**TG 20:3_44:10**

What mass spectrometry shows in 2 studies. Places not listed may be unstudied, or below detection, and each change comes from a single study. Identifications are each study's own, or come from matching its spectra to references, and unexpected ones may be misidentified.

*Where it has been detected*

* liver tumor (Mus musculus); 1 study

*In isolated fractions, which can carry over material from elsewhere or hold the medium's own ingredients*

* SH-SY5Y cells, endolysosomes (Homo sapiens); 1 study

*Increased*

* high fat diet vs control diet, both PBS injected — liver of adult male C57BL/6N mice — 15-fold (n=4)
* tumor vs adjacent liver, high fat diet with diethylnitrosamine — hepatocellular carcinoma tumor tissue of adult male C57BL/6N mice vs liver of adult male C57BL/6N mice — 17-fold (n=4)